## DIPK1A, Divergent protein kinase domain 1A in Homo sapiens

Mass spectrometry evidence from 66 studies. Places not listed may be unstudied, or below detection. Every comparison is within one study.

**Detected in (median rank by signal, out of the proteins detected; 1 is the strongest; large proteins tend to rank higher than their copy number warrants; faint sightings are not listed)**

microglia  no. 1500 of 7200 (1 study)
retinal pigment epithelium  no. 2200 of 7100 (1 study)
valve interstitial cells  no. 3300 of 7600 (1 study)
glioma stem cells  no. 3600 of 8500 (2 studies, 2800 to 4400)
D283 Med cells  no. 3800 of 9600 (1 study)
bone marrow plasma cells  no. 3000 of 5900 (1 study)
NCI-H929 cells  no. 3800 of 8500 (1 study)
PEO1 cells  no. 3400 of 6300 (1 study)
HCT116 cells  no. 3600 of 6700 (2 studies, 1100 to 6000)
iPSC-derived astrocytes  no. 3400 of 6100 (2 studies, 2700 to 4100)
A549 cells (Homo sapiens with Influenza A virus)  no. 4200 of 8600 (1 study)
SaOS-2 cells  no. 3800 of 7000 (1 study)
MRC-5 cells  no. 3600 of 5900 (1 study)
prostate cancer organoids  no. 4100 of 7100 (1 study)
MRC-5 cells (Homo sapiens with Simian adenovirus Y25 with Severe acute respiratory syndrome coronavirus 2)  no. 3800 of 5900 (1 study)
BT-20 cells  no. 4500 of 8100 (1 study)
hepatic stellate cells  no. 4000 of 6400 (1 study)
dermal fibroblasts  no. 3900 of 5900 (3 studies, 3200 to 5500)
OV231 cells  no. 4400 of 7200 (1 study)
Flp-In T-REx 293 cells  no. 4800 of 8300 (1 study)
fibroblasts  no. 4600 of 7300 (1 study)
mesangial cells  no. 4500 of 6800 (1 study)
fibroblasts (Homo sapiens with Murine respirovirus)  no. 4600 of 7300 (1 study)
hTERT RPE-1 cells  no. 4600 of 7100 (1 study)
HEK293 cells  no. 4900 of 8100 (2 studies, 4900 to 5000)
U2OS cells  no. 5000 of 8300 (2 studies, 4600 to 5500)
1BR3-hTERT cells  no. 4900 of 7400 (1 study)
CD4+ T cells  no. 5000 of 7700 (1 study)
N/TERT-1 keratinocytes  no. 4700 of 6900 (1 study)
iPSC-derived neural cells  no. 5200 of 8300 (1 study)
lentoid bodies  no. 5400 of 8700 (1 study)
embryoid bodies  no. 5700 of 9500 (1 study)
JJN-3 cells  no. 5400 of 8400 (1 study)
MDA-MB-468 cells  no. 6200 of 11000 (1 study)
cholangiocytes  no. 5200 of 7500 (1 study)
MM.1S cells  no. 5700 of 8300 (1 study)
A375 cells  no. 6100 of 9000 (1 study)
T-REx-293 cells  no. 6200 of 8900 (1 study)
MDA-MB-231 cells  no. 6400 of 9400 (1 study)
induced pluripotent stem cells  no. 6600 of 9600 (1 study)
iPSC-derived cardiomyocytes  no. 7600 of 11000 (1 study)

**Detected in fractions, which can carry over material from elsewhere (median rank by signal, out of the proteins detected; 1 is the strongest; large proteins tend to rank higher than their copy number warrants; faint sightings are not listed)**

SK-N-AS cells, plasma membrane  no. 1200 of 4400 (1 study)
SK-N-BE(2)-C cells, plasma membrane  no. 1500 of 4900 (1 study)

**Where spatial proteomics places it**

Golgi apparatus (UniProt gives endoplasmic reticulum)  MRC-5 cells, fibroblasts, U2OS cells, iNeurons
golgi apparatus (UniProt gives endoplasmic reticulum)  Flp-In 293 cells, HEK293 cells

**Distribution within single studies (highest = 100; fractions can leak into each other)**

HCC70 cells 100, HCC1954 cells 76, HCC1937 cells 50, LCC2 cells 49, down to HCC1569 cells 29
HCC1419 cells 100, BT-20 cells 84, MDA-MB-157 cells 69, HCC1143 cells 62, down to MCF7 cells 27
Kasumi-10 cells 100, HPB-ALL cells 90, MN-60 cells 88, DND-41 cells 88, down to COG-LL-394h cells 23

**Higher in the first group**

human ASC/TERT1 adipose-derived mesenchymal stem cells carrying an empty vector | osteogenic induction for 14 days vs growth medium (day 0), mock control cells | 9.3x (n=3)
mitoplasts from human HEK293 cells | ATPAF1, ATPAF2 and FMC1 triple knockout vs wild type | 1.5x (n=2)
human IMR90 lung fibroblasts | replicative senescent vs proliferative cells | 1.7x (n=4)
induced hepatocytes differentiated from human iPSCs in culture vs human induced pluripotent stem cells | induced hepatocytes vs iPSCs, both control | quantified only in iHep control (n=5)
H9 human embryonic stem cells differentiating into induced neurons by NGN2 induction | day 1 vs day 0 of neuronal differentiation | 1.4x (n=2)
H9 human embryonic stem cells differentiating into induced neurons by NGN2 induction | day 2 vs day 0 of neuronal differentiation | 1.8x (n=2)
human induced pluripotent stem cells differentiated into keratinocytes in culture | day 17 of differentiation vs day 0 | 2.4x (n=5)
human LNCaP cells grown in charcoal-stripped serum medium | 10 nM R1881 vs ethanol vehicle | 3.3x (n=3)
human LNCaP cells | compound T (48 h) vs DMSO | 1.7x (n=3)
human MDA-MB-231 breast cancer cells | palbociclib (7 days) vs DMSO, in serum-containing medium | 1.4x (n=2)
human PaTu-8902 pancreatic cancer cells | 500 nM brequinar (7 days) vs DMSO | 1.7x (n=3)
human PaTu-8902 pancreatic cancer cells | 5 uM brequinar (7 days) vs DMSO | 1.4x (n=3)
human ReNcell neural stem cells differentiated into neurons | day 8 vs day 0 of neuronal induction, 3D culture | 1.7x (n=2)
human ReNcell neural stem cells differentiated into neurons | day 18 vs day 0 of neuronal induction, 3D culture | 2x (n=2)

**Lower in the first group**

primary B cells isolated from human peripheral blood and cultured | EBV infection (2 days) vs uninfected | 1.4x (n=3)
primary B cells isolated from human peripheral blood and cultured | EBV infection (4 days) vs uninfected | 2.4x (n=3)
primary B cells isolated from human peripheral blood and cultured | EBV infection (7 days) vs uninfected | 1.8x (n=3)
human Huh7.5 hepatoma cells transduced with lentivirus | dengue virus 2 infection vs mock, in empty-vector control cells | 2.2x (n=5)
H9 human embryonic stem cells differentiating into induced neurons by NGN2 induction | day 10 vs day 0 of neuronal differentiation | 1.4x (n=2)
H9 human embryonic stem cells differentiating into induced neurons by NGN2 induction | day 12 vs day 0 of neuronal differentiation | 1.6x (n=2)
human induced pluripotent stem cells 201B7 vs human dermal fibroblasts HDF1388 in culture | iPSC 201B7 vs parental dermal fibroblasts | 5.5x (n=3)
human LX2 hepatic stellate cells | A-83-01 vs no inhibitor, both with TGFb | 1.7x (n=3)
human MDA-MB-231 breast cancer cells | CD44 siRNA knockdown vs control | 1.6x (n=3)
human induced pluripotent stem cell-derived retinal pigment epithelium monolayers | 48 h after enzymatic dissociation vs undissociated monolayer | 1.5x (n=3)

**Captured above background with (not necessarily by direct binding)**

anti-HA pull-downs from human A549 cells expressing HA-tagged viral proteins | HA-SARS-CoV ORF8 pull-down vs control pull-down | quantified only in SARS ORF8 (n=4)

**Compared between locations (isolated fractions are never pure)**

Homo sapiens A549 cells | late vs early endosomes, infected without amphotericin B | 5.3x lower (n=3)
extracellular vesicles from human MDA-MB-231 breast cancer cells | MoVes vs small EVs | 13x higher (n=3)